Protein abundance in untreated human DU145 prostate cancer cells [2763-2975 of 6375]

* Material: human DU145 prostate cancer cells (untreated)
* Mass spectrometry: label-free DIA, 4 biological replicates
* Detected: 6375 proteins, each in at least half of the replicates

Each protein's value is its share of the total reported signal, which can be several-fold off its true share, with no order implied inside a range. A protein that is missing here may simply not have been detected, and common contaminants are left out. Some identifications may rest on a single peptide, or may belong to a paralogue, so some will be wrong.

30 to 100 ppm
{"gene_name": "AASDHPPT", "accession": "Q9NRN7", "description": "L-aminoadipate-semialdehyde dehydrogenase-phosphopantetheinyl transferase"}
{"gene_name": "ACSS2", "accession": "Q9NR19", "description": "Acetyl-coenzyme A synthetase, cytoplasmic"}
{"gene_name": "ADISSP", "accession": "Q9GZN8", "description": "Adipose-secreted signaling protein"}
{"gene_name": "AKT1", "accession": "P31749", "description": "RAC-alpha serine/threonine-protein kinase"}
{"gene_name": "ALDH16A1", "accession": "Q8IZ83", "description": "Aldehyde dehydrogenase family 16 member A1"}
{"gene_name": "AMFR", "accession": "Q9UKV5", "description": "E3 ubiquitin-protein ligase AMFR"}
{"gene_name": "AMPD2", "accession": "Q01433", "description": "AMP deaminase 2"}
{"gene_name": "AP2A2", "accession": "O94973", "description": "AP-2 complex subunit alpha-2"}
{"gene_name": "APOE", "accession": "P02649", "description": "Apolipoprotein E"}
{"gene_name": "APPL1", "accession": "Q9UKG1", "description": "DCC-interacting protein 13-alpha"}
{"gene_name": "ARFGAP1", "accession": "Q8N6T3", "description": "ADP-ribosylation factor GTPase-activating protein 1"}
{"gene_name": "ARHGEF10", "accession": "O15013", "description": "Rho guanine nucleotide exchange factor 10"}
{"gene_name": "ARPP19", "accession": "P56211", "description": "cAMP-regulated phosphoprotein 19"}
{"gene_name": "ASH2L", "accession": "Q9UBL3", "description": "Set1/Ash2 histone methyltransferase complex subunit ASH2"}
{"gene_name": "ASS1", "accession": "P00966", "description": "Argininosuccinate synthase"}
{"gene_name": "ATG3", "accession": "Q9NT62", "description": "Ubiquitin-like-conjugating enzyme ATG3"}
{"gene_name": "BABAM1", "accession": "Q9NWV8", "description": "BRISC and BRCA1-A complex member 1"}
{"gene_name": "BID", "accession": "P55957", "description": "BH3-interacting domain death agonist"}
{"gene_name": "BNIP3L", "accession": "O60238", "description": "BCL2/adenovirus E1B 19 kDa protein-interacting protein 3-like"}
{"gene_name": "BRAT1", "accession": "Q6PJG6", "description": "Integrator complex assembly factor BRAT1"}
{"gene_name": "CALB2", "accession": "P22676", "description": "Calretinin"}
{"gene_name": "CAV2", "accession": "P51636", "description": "Caveolin-2"}
{"gene_name": "CBX5", "accession": "P45973", "description": "Chromobox protein homolog 5"}
{"gene_name": "CCDC22", "accession": "O60826", "description": "Coiled-coil domain-containing protein 22"}
{"gene_name": "CCZ1B/CCZ1", "accession": "P86790", "description": "Vacuolar fusion protein CCZ1 homolog B"}
{"gene_name": "CDC42EP1", "accession": "Q00587", "description": "Cdc42 effector protein 1"}
{"gene_name": "CDK5RAP3", "accession": "Q96JB5", "description": "CDK5 regulatory subunit-associated protein 3"}
{"gene_name": "CDK7", "accession": "P50613", "description": "Cyclin-dependent kinase 7"}
{"gene_name": "CEMIP", "accession": "Q8WUJ3", "description": "Cell migration-inducing and hyaluronan-binding protein"}
{"gene_name": "CEPT1", "accession": "Q9Y6K0", "description": "Choline/ethanolaminephosphotransferase 1"}
{"gene_name": "CHMP2B", "accession": "Q9UQN3", "description": "Charged multivesicular body protein 2b"}
{"gene_name": "CHMP4A", "accession": "Q9BY43", "description": "Charged multivesicular body protein 4a"}
{"gene_name": "CHTOP", "accession": "Q9Y3Y2", "description": "Chromatin target of PRMT1 protein"}
{"gene_name": "CMSS1", "accession": "Q9BQ75", "description": "Protein CMSS1"}
{"gene_name": "COIL", "accession": "P38432", "description": "Coilin"}
{"gene_name": "COX15", "accession": "Q7KZN9", "description": "Heme A synthase COX15"}
{"gene_name": "CTHRC1", "accession": "Q96CG8", "description": "Collagen triple helix repeat-containing protein 1"}
{"gene_name": "CUX1", "accession": "P39880", "description": "Homeobox protein cut-like 1"}
{"gene_name": "DCUN1D1", "accession": "Q96GG9", "description": "DCN1-like protein 1"}
{"gene_name": "DIP2B", "accession": "Q9P265", "description": "Disco-interacting protein 2 homolog B"}
{"gene_name": "DLGAP5", "accession": "Q15398", "description": "Disks large-associated protein 5"}
{"gene_name": "DNAJC11", "accession": "Q9NVH1", "description": "DnaJ homolog subfamily C member 11"}
{"gene_name": "DNMBP", "accession": "Q6XZF7", "description": "Dynamin-binding protein"}
{"gene_name": "DUS1L", "accession": "Q6P1R4", "description": "tRNA-dihydrouridine(16/17) synthase [NAD(P)(+)]-like"}
{"gene_name": "DYNC1I2", "accession": "Q13409", "description": "Cytoplasmic dynein 1 intermediate chain 2"}
{"gene_name": "ECD", "accession": "O95905", "description": "Protein ecdysoneless homolog"}
{"gene_name": "EHD3", "accession": "Q9NZN3", "description": "EH domain-containing protein 3"}
{"gene_name": "EI24", "accession": "O14681", "description": "Etoposide-induced protein 2.4 homolog"}
{"gene_name": "ELMO2", "accession": "Q96JJ3", "description": "Engulfment and cell motility protein 2"}
{"gene_name": "ELOVL1", "accession": "Q9BW60", "description": "Very long chain fatty acid elongase 1"}
{"gene_name": "EMC6", "accession": "Q9BV81", "description": "ER membrane protein complex subunit 6"}
{"gene_name": "ERAP2", "accession": "Q6P179", "description": "Endoplasmic reticulum aminopeptidase 2"}
{"gene_name": "EXOC4", "accession": "Q96A65", "description": "Exocyst complex component 4"}
{"gene_name": "EXOSC10", "accession": "Q01780", "description": "Exosome complex component 10"}
{"gene_name": "EZH2", "accession": "Q15910", "description": "Histone-lysine N-methyltransferase EZH2"}
{"gene_name": "FAM111B", "accession": "Q6SJ93", "description": "Serine protease FAM111B"}
{"gene_name": "FAM184A", "accession": "Q8NB25", "description": "Protein FAM184A"}
{"gene_name": "FAM83H", "accession": "Q6ZRV2", "description": "Protein FAM83H"}
{"gene_name": "FBXO22", "accession": "Q8NEZ5", "description": "F-box only protein 22"}
{"gene_name": "FHIP2A", "accession": "Q5W0V3", "description": "FHF complex subunit HOOK interacting protein 2A"}
{"gene_name": "FOXK1", "accession": "P85037", "description": "Forkhead box protein K1"}
{"gene_name": "GNPAT", "accession": "O15228", "description": "Dihydroxyacetone phosphate acyltransferase"}
{"gene_name": "GOPC", "accession": "Q9HD26", "description": "Golgi-associated PDZ and coiled-coil motif-containing protein"}
{"gene_name": "GORASP2", "accession": "Q9H8Y8", "description": "Golgi reassembly-stacking protein 2"}
{"gene_name": "GOSR1", "accession": "O95249", "description": "Golgi SNAP receptor complex member 1"}
{"gene_name": "GSKIP", "accession": "Q9P0R6", "description": "GSK3B-interacting protein"}
{"gene_name": "GSTT1", "accession": "P30711", "description": "Glutathione S-transferase theta-1"}
{"gene_name": "GSTZ1", "accession": "O43708", "description": "Maleylacetoacetate isomerase"}
{"gene_name": "GTF3C3", "accession": "Q9Y5Q9", "description": "General transcription factor 3C polypeptide 3"}
{"gene_name": "GTF3C5", "accession": "Q9Y5Q8", "description": "General transcription factor 3C polypeptide 5"}
{"gene_name": "HBS1L", "accession": "Q9Y450", "description": "HBS1-like protein"}
{"gene_name": "HDDC2", "accession": "Q7Z4H3", "description": "5'-deoxynucleotidase HDDC2"}
{"gene_name": "HMOX1", "accession": "P09601", "description": "Heme oxygenase 1"}
{"gene_name": "HSPA2", "accession": "P54652", "description": "Heat shock-related 70 kDa protein 2"}
{"gene_name": "ID1", "accession": "P41134", "description": "DNA-binding protein inhibitor ID-1"}
{"gene_name": "IFI35", "accession": "P80217", "description": "Interferon-induced 35 kDa protein"}
{"gene_name": "IGBP1", "accession": "P78318", "description": "Immunoglobulin-binding protein 1"}
{"gene_name": "IKBKG", "accession": "Q9Y6K9", "description": "NF-kappa-B essential modulator"}
{"gene_name": "IMPDH1", "accession": "P20839", "description": "Inosine-5'-monophosphate dehydrogenase 1"}
{"gene_name": "KIDINS220", "accession": "Q9ULH0", "description": "Kinase D-interacting substrate of 220 kDa"}
{"gene_name": "KIF23", "accession": "Q02241", "description": "Kinesin-like protein KIF23"}
{"gene_name": "KIF2A", "accession": "O00139", "description": "Kinesin-like protein KIF2A"}
{"gene_name": "KIF2C", "accession": "Q99661", "description": "Kinesin-like protein KIF2C"}
{"gene_name": "LAMC1", "accession": "P11047", "description": "Laminin subunit gamma-1"}
{"gene_name": "LLGL1", "accession": "Q15334", "description": "Lethal(2) giant larvae protein homolog 1"}
{"gene_name": "LTV1", "accession": "Q96GA3", "description": "Protein LTV1 homolog"}
{"gene_name": "LYAR", "accession": "Q9NX58", "description": "Cell growth-regulating nucleolar protein"}
{"gene_name": "MACROH2A2", "accession": "Q9P0M6", "description": "Core histone macro-H2A.2"}
{"gene_name": "MELTF", "accession": "P08582", "description": "Melanotransferrin"}
{"gene_name": "MFAP1", "accession": "P55081", "description": "Microfibrillar-associated protein 1"}
{"gene_name": "MRPL13", "accession": "Q9BYD1", "description": "Large ribosomal subunit protein uL13m"}
{"gene_name": "MRPL15", "accession": "Q9P015", "description": "Large ribosomal subunit protein uL15m"}
{"gene_name": "MRPL27", "accession": "Q9P0M9", "description": "Large ribosomal subunit protein bL27m"}
{"gene_name": "MRPL3", "accession": "P09001", "description": "Large ribosomal subunit protein uL3m"}
{"gene_name": "MRPS11", "accession": "P82912", "description": "Small ribosomal subunit protein uS11m"}
{"gene_name": "MRPS17", "accession": "Q9Y2R5", "description": "Small ribosomal subunit protein uS17m"}
{"gene_name": "MRPS31", "accession": "Q92665", "description": "Small ribosomal subunit protein mS31"}
{"gene_name": "NAA30", "accession": "Q147X3", "description": "N-alpha-acetyltransferase 30"}
{"gene_name": "NACC1", "accession": "Q96RE7", "description": "Nucleus accumbens-associated protein 1"}
{"gene_name": "NCAPG", "accession": "Q9BPX3", "description": "Condensin complex subunit 3"}
{"gene_name": "NCKAP1", "accession": "Q9Y2A7", "description": "Nck-associated protein 1"}
{"gene_name": "NDUFS7", "accession": "O75251", "description": "NADH dehydrogenase [ubiquinone] iron-sulfur protein 7, mitochondrial"}
{"gene_name": "NECAP1", "accession": "Q8NC96", "description": "Adaptin ear-binding coat-associated protein 1"}
{"gene_name": "NELFA", "accession": "Q9H3P2", "description": "Negative elongation factor A"}
{"gene_name": "NELFE", "accession": "P18615", "description": "Negative elongation factor E"}
{"gene_name": "NEU1", "accession": "Q99519", "description": "Sialidase-1"}
{"gene_name": "NIBAN1", "accession": "Q9BZQ8", "description": "Protein Niban 1"}
{"gene_name": "NIPSNAP3A", "accession": "Q9UFN0", "description": "Protein NipSnap homolog 3A"}
{"gene_name": "NME3", "accession": "Q13232", "description": "Nucleoside diphosphate kinase 3"}
{"gene_name": "NOL10", "accession": "Q9BSC4", "description": "Nucleolar protein 10"}
{"gene_name": "NR3C1", "accession": "P04150", "description": "Glucocorticoid receptor"}
{"gene_name": "NUBPL", "accession": "Q8TB37", "description": "Iron-sulfur cluster transfer protein NUBPL"}
{"gene_name": "NVL", "accession": "O15381", "description": "Nuclear valosin-containing protein-like"}
{"gene_name": "ORC2", "accession": "Q13416", "description": "Origin recognition complex subunit 2"}
{"gene_name": "P3H1", "accession": "Q32P28", "description": "Prolyl 3-hydroxylase 1"}
{"gene_name": "PARVB", "accession": "Q9HBI1", "description": "Beta-parvin"}
{"gene_name": "PCYT2", "accession": "Q99447", "description": "Ethanolamine-phosphate cytidylyltransferase"}
{"gene_name": "PDE12", "accession": "Q6L8Q7", "description": "2',5'-phosphodiesterase 12"}
{"gene_name": "PEX19", "accession": "P40855", "description": "Peroxisomal biogenesis factor 19"}
{"gene_name": "PICALM", "accession": "Q13492", "description": "Phosphatidylinositol-binding clathrin assembly protein"}
{"gene_name": "PIH1D1", "accession": "Q9NWS0", "description": "PIH1 domain-containing protein 1"}
{"gene_name": "PIK3C3", "accession": "Q8NEB9", "description": "Phosphatidylinositol 3-kinase catalytic subunit type 3"}
{"gene_name": "PITPNA", "accession": "Q00169", "description": "Phosphatidylinositol transfer protein alpha isoform"}
{"gene_name": "POLR2A", "accession": "P24928", "description": "DNA-directed RNA polymerase II subunit RPB1"}
{"gene_name": "POLR2B", "accession": "P30876", "description": "DNA-directed RNA polymerase II subunit RPB2"}
{"gene_name": "POMP", "accession": "Q9Y244", "description": "Proteasome maturation protein"}
{"gene_name": "PPL", "accession": "O60437", "description": "Periplakin"}
{"gene_name": "PPM1A", "accession": "P35813", "description": "Protein phosphatase 1A"}
{"gene_name": "PPOX", "accession": "P50336", "description": "Protoporphyrinogen oxidase"}
{"gene_name": "PPP1R10", "accession": "Q96QC0", "description": "Serine/threonine-protein phosphatase 1 regulatory subunit 10"}
{"gene_name": "PRCC", "accession": "Q92733", "description": "Proline-rich protein PRCC"}
{"gene_name": "PRKACA", "accession": "P17612", "description": "cAMP-dependent protein kinase catalytic subunit alpha"}
{"gene_name": "PRRC2A", "accession": "P48634", "description": "Protein PRRC2A"}
{"gene_name": "PSMB9", "accession": "P28065", "description": "Proteasome subunit beta type-9"}
{"gene_name": "PTCD1", "accession": "O75127", "description": "Pentatricopeptide repeat-containing protein 1, mitochondrial"}
{"gene_name": "PTGES2", "accession": "Q9H7Z7", "description": "Prostaglandin E synthase 2"}
{"gene_name": "PTGFRN", "accession": "Q9P2B2", "description": "Prostaglandin F2 receptor negative regulator"}
{"gene_name": "PUS1", "accession": "Q9Y606", "description": "Pseudouridylate synthase 1 homolog"}
{"gene_name": "RAB34", "accession": "Q9BZG1", "description": "Ras-related protein Rab-34"}
{"gene_name": "RAB3GAP1", "accession": "Q15042", "description": "Rab3 GTPase-activating protein catalytic subunit"}
{"gene_name": "RAB4B", "accession": "P61018", "description": "Ras-related protein Rab-4B"}
{"gene_name": "RBFOX2", "accession": "O43251", "description": "RNA binding protein fox-1 homolog 2"}
{"gene_name": "RBM12B", "accession": "Q8IXT5", "description": "RNA-binding protein 12B"}
{"gene_name": "RER1", "accession": "O15258", "description": "Protein RER1"}
{"gene_name": "RHOT1", "accession": "Q8IXI2", "description": "Mitochondrial Rho GTPase 1"}
{"gene_name": "RIPK1", "accession": "Q13546", "description": "Receptor-interacting serine/threonine-protein kinase 1"}
{"gene_name": "RLIG1", "accession": "Q8N999", "description": "RNA ligase 1"}
{"gene_name": "RMDN3", "accession": "Q96TC7", "description": "Regulator of microtubule dynamics protein 3"}
{"gene_name": "RNF40", "accession": "O75150", "description": "E3 ubiquitin-protein ligase BRE1B"}
{"gene_name": "RPAP3", "accession": "Q9H6T3", "description": "RNA polymerase II-associated protein 3"}
{"gene_name": "RPL22L1", "accession": "Q6P5R6", "description": "Ribosomal protein eL22-like"}
{"gene_name": "RPL7L1", "accession": "Q6DKI1", "description": "Ribosomal protein uL30-like"}
{"gene_name": "SARG", "accession": "Q9BW04", "description": "Specifically androgen-regulated gene protein"}
{"gene_name": "SBNO1", "accession": "A3KN83", "description": "Protein strawberry notch homolog 1"}
{"gene_name": "SCYL1", "accession": "Q96KG9", "description": "N-terminal kinase-like protein"}
{"gene_name": "SEC14L2", "accession": "O76054", "description": "SEC14-like protein 2"}
{"gene_name": "SEC24D", "accession": "O94855", "description": "Protein transport protein Sec24D"}
{"gene_name": "SEC62", "accession": "Q99442", "description": "Translocation protein SEC62"}
{"gene_name": "SEH1L", "accession": "Q96EE3", "description": "Nucleoporin SEH1"}
{"gene_name": "SERPINB8", "accession": "P50452", "description": "Serpin B8"}
{"gene_name": "SERPINB9", "accession": "P50453", "description": "Serpin B9"}
{"gene_name": "SF3B5", "accession": "Q9BWJ5", "description": "Splicing factor 3B subunit 5"}
{"gene_name": "SFSWAP", "accession": "Q12872", "description": "Splicing factor, suppressor of white-apricot homolog"}
{"gene_name": "SGSH", "accession": "P51688", "description": "N-sulphoglucosamine sulphohydrolase"}
{"gene_name": "SLC29A1", "accession": "Q99808", "description": "Equilibrative nucleoside transporter 1"}
{"gene_name": "SLC39A1", "accession": "Q9NY26", "description": "Zinc transporter ZIP1"}
{"gene_name": "SMARCE1", "accession": "Q969G3", "description": "SWI/SNF-related matrix-associated actin-dependent regulator of chromatin subfamily E member 1"}
{"gene_name": "SMPD4", "accession": "Q9NXE4", "description": "Sphingomyelin phosphodiesterase 4"}
{"gene_name": "SMTN", "accession": "P53814", "description": "Smoothelin"}
{"gene_name": "SNX17", "accession": "Q15036", "description": "Sorting nexin-17"}
{"gene_name": "SORBS3", "accession": "O60504", "description": "Vinexin"}
{"gene_name": "SRP19", "accession": "P09132", "description": "Signal recognition particle 19 kDa protein"}
{"gene_name": "SRPRA", "accession": "P08240", "description": "Signal recognition particle receptor subunit alpha"}
{"gene_name": "STAT6", "accession": "P42226", "description": "Signal transducer and activator of transcription 6"}
{"gene_name": "STX17", "accession": "P56962", "description": "Syntaxin-17"}
{"gene_name": "STX4", "accession": "Q12846", "description": "Syntaxin-4"}
{"gene_name": "SUN1", "accession": "O94901", "description": "SUN domain-containing protein 1"}
{"gene_name": "SUPT7L", "accession": "O94864", "description": "STAGA complex 65 subunit gamma"}
{"gene_name": "SYVN1", "accession": "Q86TM6", "description": "E3 ubiquitin-protein ligase synoviolin"}
{"gene_name": "TANC1", "accession": "Q9C0D5", "description": "Protein TANC1"}
{"gene_name": "TELO2", "accession": "Q9Y4R8", "description": "Telomere length regulation protein TEL2 homolog"}
{"gene_name": "THG1L", "accession": "Q9NWX6", "description": "Probable tRNA(His) guanylyltransferase"}
{"gene_name": "TLE1", "accession": "Q04724", "description": "Transducin-like enhancer protein 1"}
{"gene_name": "TLE3", "accession": "Q04726", "description": "Transducin-like enhancer protein 3"}
{"gene_name": "TMEM11", "accession": "P17152", "description": "Transmembrane protein 11, mitochondrial"}
{"gene_name": "TMEM126A", "accession": "Q9H061", "description": "Transmembrane protein 126A"}
{"gene_name": "TMUB1", "accession": "Q9BVT8", "description": "Transmembrane and ubiquitin-like domain-containing protein 1"}
{"gene_name": "TNS3", "accession": "Q68CZ2", "description": "Tensin-3"}
{"gene_name": "TOR1A", "accession": "O14656", "description": "Torsin-1A"}
{"gene_name": "TRAPPC3", "accession": "O43617", "description": "Trafficking protein particle complex subunit 3"}
{"gene_name": "TRIP12", "accession": "Q14669", "description": "E3 ubiquitin-protein ligase TRIP12"}
{"gene_name": "TRIP6", "accession": "Q15654", "description": "Thyroid receptor-interacting protein 6"}
{"gene_name": "TRIR", "accession": "Q9BQ61", "description": "Telomerase RNA component interacting RNase"}
{"gene_name": "TSEN34", "accession": "Q9BSV6", "description": "tRNA-splicing endonuclease subunit Sen34"}
{"gene_name": "TUBGCP4", "accession": "Q9UGJ1", "description": "Gamma-tubulin complex component 4"}
{"gene_name": "UBAP2", "accession": "Q5T6F2", "description": "Ubiquitin-associated protein 2"}
{"gene_name": "UBE2H", "accession": "P62256", "description": "Ubiquitin-conjugating enzyme E2 H"}
{"gene_name": "UBE4A", "accession": "Q14139", "description": "Ubiquitin conjugation factor E4 A"}
{"gene_name": "UBL4A", "accession": "P11441", "description": "Ubiquitin-like protein 4A"}
{"gene_name": "UBXN7", "accession": "O94888", "description": "UBX domain-containing protein 7"}
{"gene_name": "UQCRQ", "accession": "O14949", "description": "Cytochrome b-c1 complex subunit 8"}
{"gene_name": "USP47", "accession": "Q96K76", "description": "Ubiquitin carboxyl-terminal hydrolase 47"}
{"gene_name": "VCPIP1", "accession": "Q96JH7", "description": "Deubiquitinating protein VCPIP1"}
{"gene_name": "VPS25", "accession": "Q9BRG1", "description": "Vacuolar protein-sorting-associated protein 25"}
{"gene_name": "WASHC5", "accession": "Q12768", "description": "WASH complex subunit 5"}
{"gene_name": "WASL", "accession": "O00401", "description": "Actin nucleation-promoting factor WASL"}
{"gene_name": "WDR74", "accession": "Q6RFH5", "description": "WD repeat-containing protein 74"}
{"gene_name": "XAB2", "accession": "Q9HCS7", "description": "Pre-mRNA-splicing factor SYF1"}
{"gene_name": "XRCC4", "accession": "Q13426", "description": "DNA repair protein XRCC4"}
{"gene_name": "YTHDF2", "accession": "Q9Y5A9", "description": "YTH domain-containing family protein 2"}
{"gene_name": "ZC3H4", "accession": "Q9UPT8", "description": "Zinc finger CCCH domain-containing protein 4"}
{"gene_name": "ZMYM2", "accession": "Q9UBW7", "description": "Zinc finger MYM-type protein 2"}
{"gene_name": "ZNF622", "accession": "Q969S3", "description": "Cytoplasmic 60S subunit biogenesis factor ZNF622"}